## Synaptotagmin-6 (Syt6) in Rattus norvegicus

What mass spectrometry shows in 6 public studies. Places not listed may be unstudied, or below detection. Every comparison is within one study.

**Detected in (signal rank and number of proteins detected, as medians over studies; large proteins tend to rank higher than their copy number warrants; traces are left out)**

• lateral septum | no. 2300 of 3800 (1 study)
• spinal cord | no. 3000 of 5700 (2 studies, 2100 to 4000)
• brain | no. 3300 of 5500 (2 studies, 1900 to 4600)
• frontal cortex | no. 4700 of 6700 (1 study)